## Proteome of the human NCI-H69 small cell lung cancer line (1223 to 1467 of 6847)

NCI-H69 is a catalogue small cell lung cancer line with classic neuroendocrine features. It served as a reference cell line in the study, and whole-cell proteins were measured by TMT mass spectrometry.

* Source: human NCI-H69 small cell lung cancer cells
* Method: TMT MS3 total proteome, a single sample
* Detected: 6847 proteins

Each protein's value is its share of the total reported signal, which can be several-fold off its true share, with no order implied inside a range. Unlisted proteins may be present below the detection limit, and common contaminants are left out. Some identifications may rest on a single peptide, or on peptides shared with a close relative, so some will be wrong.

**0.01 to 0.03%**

| symbol | protein name |
| --- | --- |
| ACAP2 | Arf-GAP with coiled-coil, ANK repeat and PH domain-containing protein 2 |
| ACBD3 | Golgi resident protein GCP60 |
| ACSL4 | Long-chain-fatty-acid--CoA ligase 4 |
| ACTG1 | Actin, cytoplasmic 2 |
| ADAM10 | Disintegrin and metalloproteinase domain-containing protein 10 |
| ADH1B | All-trans-retinol dehydrogenase [NAD(+)] ADH1B |
| ADH5 | Alcohol dehydrogenase class-3 |
| AGPAT3 | 1-acyl-sn-glycerol-3-phosphate acyltransferase gamma |
| AGPS | Alkyldihydroxyacetonephosphate synthase, peroxisomal |
| AHCTF1 | Protein ELYS |
| AHSA1 | Activator of 90 kDa heat shock protein ATPase homolog 1 |
| AK2 | Adenylate kinase 2, mitochondrial |
| AK3 | GTP:AMP phosphotransferase AK3, mitochondrial |
| AKAP1 | A-kinase anchor protein 1, mitochondrial |
| ALDOC | Fructose-bisphosphate aldolase C |
| ANKLE2 | Ankyrin repeat and LEM domain-containing protein 2 |
| ANP32A | Acidic leucine-rich nuclear phosphoprotein 32 family member A |
| APEX1 | DNA repair nuclease/redox regulator APEX1 |
| APRT | Adenine phosphoribosyltransferase |
| ARF6 | ADP-ribosylation factor 6 |
| ARHGEF7 | Rho guanine nucleotide exchange factor 7 |
| ASPSCR1 | Tether containing UBX domain for GLUT4 |
| ATP13A1 | Endoplasmic reticulum transmembrane helix translocase |
| ATP5PO | ATP synthase peripheral stalk subunit OSCP, mitochondrial |
| ATP6V0A1 | V-type proton ATPase 116 kDa subunit a 1 |
| ATRX | Transcriptional regulator ATRX |
| ATXN2L | Ataxin-2-like protein |
| BCCIP | BRCA2 and CDKN1A-interacting protein |
| BRD4 | Bromodomain-containing protein 4 |
| BROX | BRO1 domain-containing protein BROX |
| BUD13 | BUD13 homolog |
| CACNA2D1 | Voltage-dependent calcium channel subunit alpha-2/delta-1 |
| CBR3 | Carbonyl reductase [NADPH] 3 |
| CDK13 | Cyclin-dependent kinase 13 |
| CDK2 | Cyclin-dependent kinase 2 |
| CEP350 | Centrosome-associated protein 350 |
| CHAF1B | Chromatin assembly factor 1 subunit B |
| CHD3 | Chromodomain-helicase-DNA-binding protein 3 |
| CHMP1B | Charged multivesicular body protein 1b |
| CHMP4B | Charged multivesicular body protein 4b |
| CLNS1A | Methylosome subunit pICln |
| CLTA | Clathrin light chain A |
| COCH | Cochlin |
| COX5A | Cytochrome c oxidase subunit 5A, mitochondrial |
| COX6B1 | Cytochrome c oxidase subunit 6B1 |
| CRNKL1 | Crooked neck-like protein 1 |
| CSTF3 | Cleavage stimulation factor subunit 3 |
| CUTA | Protein CutA |
| CWF19L1 | CWF19-like protein 1 |
| CYB5R4 | Cytochrome b5 reductase 4 |
| DAP3 | Small ribosomal subunit protein mS29 |
| DARS2 | Aspartate--tRNA ligase, mitochondrial |
| DBT | Lipoamide acyltransferase component of branched-chain alpha-keto acid dehydrogenase complex, mitochondrial |
| DCLK1 | Serine/threonine-protein kinase DCLK1 |
| DCPS | m7GpppX diphosphatase |
| DCUN1D1 | DCN1-like protein 1 |
| DDA1 | DET1- and DDB1-associated protein 1 |
| DDOST | Dolichyl-diphosphooligosaccharide--protein glycosyltransferase 48 kDa subunit |
| DDT | D-dopachrome decarboxylase |
| DENR | Density-regulated protein |
| DGKZ | Diacylglycerol kinase zeta |
| DGLUCY | D-glutamate cyclase, mitochondrial |
| DHX40 | Probable ATP-dependent RNA helicase DHX40 |
| DIP2B | Disco-interacting protein 2 homolog B |
| DIS3 | Exosome complex exonuclease RRP44 |
| DLG2 | Disks large homolog 2 |
| DNAJC19 | Mitochondrial import inner membrane translocase subunit TIM14 |
| DNAJC7 | DnaJ homolog subfamily C member 7 |
| DNAJC8 | DnaJ homolog subfamily C member 8 |
| DTYMK | Thymidylate kinase |
| DYNC1I2 | Cytoplasmic dynein 1 intermediate chain 2 |
| EIF1AX | Eukaryotic translation initiation factor 1A, X-chromosomal |
| EIF2D | Eukaryotic translation initiation factor 2D |
| EIF3H | Eukaryotic translation initiation factor 3 subunit H |
| EIF4H | Eukaryotic translation initiation factor 4H |
| ELAPOR1 | Endosome/lysosome-associated apoptosis and autophagy regulator 1 |
| ELP1 | Elongator complex protein 1 |
| EPHX2 | Bifunctional epoxide hydrolase 2 |
| EWSR1 | RNA-binding protein EWS |
| EXOC8 | Exocyst complex component 8 |
| FABP5 | Fatty acid-binding protein 5 |
| FAM120A | Constitutive coactivator of PPAR-gamma-like protein 1 |
| FAM3C | Protein FAM3C |
| FAM98B | Protein FAM98B |
| FAR1 | Fatty acyl-CoA reductase 1 |
| FBL | rRNA 2'-O-methyltransferase fibrillarin |
| FHL1 | Four and a half LIM domains protein 1 |
| FKBP9 | Peptidyl-prolyl cis-trans isomerase FKBP9 |
| FNBP1L | Formin-binding protein 1-like |
| FOXP4 | Forkhead box protein P4 |
| G6PD | Glucose-6-phosphate 1-dehydrogenase |
| GLO1 | Lactoylglutathione lyase |
| GLRX5 | Glutaredoxin-related protein 5, mitochondrial |
| GNAI2 | Guanine nucleotide-binding protein G(i) subunit alpha-2 |
| GNL3 | Guanine nucleotide-binding protein-like 3 |
| GNPAT | Dihydroxyacetone phosphate acyltransferase |
| GNPDA1 | Glucosamine-6-phosphate deaminase 1 |
| GNPNAT1 | Glucosamine 6-phosphate N-acetyltransferase |
| GRIPAP1 | GRIP1-associated protein 1 |
| GSE1 | Genetic suppressor element 1 |
| GSTO1 | Glutathione S-transferase omega-1 |
| GSTZ1 | Maleylacetoacetate isomerase |
| GTPBP10 | GTP-binding protein 10 |
| H2AZ2 | Histone H2A.V |
| HAGH | Hydroxyacylglutathione hydrolase, mitochondrial |
| HECTD4 | Probable E3 ubiquitin-protein ligase HECTD4 |
| IARS2 | Isoleucine--tRNA ligase, mitochondrial |
| IDH3A | Isocitrate dehydrogenase [NAD] subunit alpha, mitochondrial |
| LRRC57 | Leucine-rich repeat-containing protein 57 |
| LSS | Lanosterol synthase |
| LUC7L2 | Putative RNA-binding protein Luc7-like 2 |
| MADD | MAP kinase-activating death domain protein |
| MAGOHB | Protein mago nashi homolog 2 |
| MCAM | Cell surface glycoprotein MUC18 |
| MED16 | Mediator of RNA polymerase II transcription subunit 16 |
| MRPL24 | Large ribosomal subunit protein uL24m |
| MRPL37 | Large ribosomal subunit protein mL37 |
| MRPL47 | Large ribosomal subunit protein uL29m |
| MRPS27 | Small ribosomal subunit protein mS27 |
| MRPS31 | Small ribosomal subunit protein mS31 |
| MSI2 | RNA-binding protein Musashi homolog 2 |
| MT1G | Metallothionein-1G |
| MTDH | Protein LYRIC |
| MYO9B | Unconventional myosin-IXb |
| NDUFAB1 | Acyl carrier protein, mitochondrial |
| NELFB | Negative elongation factor B |
| NFIB | Nuclear factor 1 B-type |
| NIBAN2 | Protein Niban 2 |
| NKRF | NF-kappa-B-repressing factor |
| NLE1 | Notchless protein homolog 1 |
| NOMO2 | BOS complex subunit NOMO2 |
| NPC1 | NPC intracellular cholesterol transporter 1 |
| NT5C3A | Cytosolic 5'-nucleotidase 3A |
| NUCKS1 | Nuclear ubiquitous casein and cyclin-dependent kinase substrate 1 |
| NUDT12 | NAD-capped RNA hydrolase NUDT12 |
| NUDT2 | Bis(5'-nucleosyl)-tetraphosphatase [asymmetrical] |
| NUP98 | Nuclear pore complex protein Nup98-Nup96 |
| NUTF2 | Nuclear transport factor 2 |
| ORC3 | Origin recognition complex subunit 3 |
| PAF1 | RNA polymerase II-associated factor 1 homolog |
| PAK1 | Serine/threonine-protein kinase PAK 1 |
| PAK3 | Serine/threonine-protein kinase PAK 3 |
| PALS2 | Protein PALS2 |
| PBRM1 | Protein polybromo-1 |
| PCBP3 | Poly(rC)-binding protein 3 |
| PCCA | Propionyl-CoA carboxylase alpha chain, mitochondrial |
| PDHB | Pyruvate dehydrogenase E1 component subunit beta, mitochondrial |
| PDXK | Pyridoxal kinase |
| PES1 | Pescadillo homolog |
| PFDN2 | Prefoldin subunit 2 |
| PFDN6 | Prefoldin subunit 6 |
| PGM3 | Phosphoacetylglucosamine mutase |
| PHF10 | PHD finger protein 10 |
| PHPT1 | 14 kDa phosphohistidine phosphatase |
| PIPOX | Peroxisomal sarcosine oxidase |
| PKN1 | Serine/threonine-protein kinase N1 |
| PLGRKT | Plasminogen receptor (KT) |
| PLOD2 | Procollagen-lysine,2-oxoglutarate 5-dioxygenase 2 |
| PLRG1 | Pleiotropic regulator 1 |
| POLA1 | DNA polymerase alpha catalytic subunit |
| POLR2B | DNA-directed RNA polymerase II subunit RPB2 |
| PPIL4 | Peptidyl-prolyl cis-trans isomerase-like 4 |
| PRPF19 | Pre-mRNA-processing factor 19 |
| PRRC2A | Protein PRRC2A |
| PSMA5 | Proteasome subunit alpha type-5 |
| PSMA7 | Proteasome subunit alpha type-7 |
| PSMB5 | Proteasome subunit beta type-5 |
| PSMC2 | 26S proteasome regulatory subunit 7 |
| PSMC3 | 26S proteasome regulatory subunit 6A |
| PSMD5 | 26S proteasome non-ATPase regulatory subunit 5 |
| PTPA | Serine/threonine-protein phosphatase 2A activator |
| PTPN12 | Tyrosine-protein phosphatase non-receptor type 12 |
| PXN | Paxillin |
| PYGL | Glycogen phosphorylase, liver form |
| QSER1 | Glutamine and serine-rich protein 1 |
| RAB11FIP1 | Rab11 family-interacting protein 1 |
| RACGAP1 | Rac GTPase-activating protein 1 |
| RALBP1 | RalA-binding protein 1 |
| RBBP4 | Histone-binding protein RBBP4 |
| RBM26 | RNA-binding protein 26 |
| RBM34 | RNA-binding protein 34 |
| RIDA | 2-iminobutanoate/2-iminopropanoate deaminase |
| RMDN1 | Regulator of microtubule dynamics protein 1 |
| RNF20 | E3 ubiquitin-protein ligase BRE1A |
| RO60 | RNA-binding protein RO60 |
| RPL22 | Large ribosomal subunit protein eL22 |
| RPS11 | Small ribosomal subunit protein uS17 |
| RPS26 | Small ribosomal subunit protein eS26 |
| RRM2 | Ribonucleoside-diphosphate reductase subunit M2 |
| RTN4 | Reticulon-4 |
| RUVBL2 | RuvB-like 2 |
| SARS1 | Serine--tRNA ligase, cytoplasmic |
| SART1 | U4/U6.U5 tri-snRNP-associated protein 1 |
| SCG2 | Secretogranin-2 |
| SDHB | Succinate dehydrogenase [ubiquinone] iron-sulfur subunit, mitochondrial |
| SEC24B | Protein transport protein Sec24B |
| SGTB | Small glutamine-rich tetratricopeptide repeat-containing protein beta |
| SKIC2 | Superkiller complex protein 2 |
| SKP1 | S-phase kinase-associated protein 1 |
| SMARCD1 | SWI/SNF-related matrix-associated actin-dependent regulator of chromatin subfamily D member 1 |
| SNRNP40 | U5 small nuclear ribonucleoprotein 40 kDa protein |
| SNRPA | U1 small nuclear ribonucleoprotein A |
| SNW1 | SNW domain-containing protein 1 |
| SQOR | Sulfide:quinone oxidoreductase, mitochondrial |
| SRP14 | Signal recognition particle 14 kDa protein |
| SRP54 | Signal recognition particle subunit SRP54 |
| SRPRA | Signal recognition particle receptor subunit alpha |
| SRSF9 | Serine/arginine-rich splicing factor 9 |
| STAU1 | Double-stranded RNA-binding protein Staufen homolog 1 |
| STC1 | Stanniocalcin-1 |
| STRAP | Serine-threonine kinase receptor-associated protein |
| TARDBP | TAR DNA-binding protein 43 |
| TDP1 | Tyrosyl-DNA phosphodiesterase 1 |
| TDRD7 | Tudor domain-containing protein 7 |
| TEX10 | Testis-expressed protein 10 |
| TIAL1 | Nucleolysin TIAR |
| TMEM205 | Transmembrane protein 205 |
| TMEM97 | Sigma intracellular receptor 2 |
| TOMM5 | Mitochondrial import receptor subunit TOM5 homolog |
| TRIM24 | Transcription intermediary factor 1-alpha |
| TRIM25 | E3 ubiquitin/ISG15 ligase TRIM25 |
| TRIM4 | E3 ubiquitin-protein ligase TRIM4 |
| TRIO | Triple functional domain protein |
| TRMT5 | tRNA (guanine(37)-N(1))-methyltransferase |
| TRMT61A | tRNA (adenine(58)-N(1))-methyltransferase catalytic subunit TRMT61A |
| TTC9C | Tetratricopeptide repeat protein 9C |
| TUBA1C | Tubulin alpha-1C chain |
| UAP1 | UDP-N-acetylhexosamine pyrophosphorylase |
| UBR5 | E3 ubiquitin-protein ligase UBR5 |
| UBXN1 | UBX domain-containing protein 1 |
| UPF3B | Regulator of nonsense transcripts 3B |
| USO1 | General vesicular transport factor p115 |
| USP36 | Ubiquitin carboxyl-terminal hydrolase 36 |
| UTP11 | Probable U3 small nucleolar RNA-associated protein 11 |
| UTP20 | Small subunit processome component 20 homolog |
| VAMP7 | Vesicle-associated membrane protein 7 |
| VAV2 | Guanine nucleotide exchange factor VAV2 |
| VPS35 | Vacuolar protein sorting-associated protein 35 |
| WDHD1 | WD repeat and HMG-box DNA-binding protein 1 |
| WDR36 | WD repeat-containing protein 36 |
| WDR43 | WD repeat-containing protein 43 |
| WDR89 | WD repeat-containing protein 89 |
| YBX1 | Y-box-binding protein 1 |
| ZFP91 | E3 ubiquitin-protein ligase ZFP91 |
| ZMYM3 | Zinc finger MYM-type protein 3 |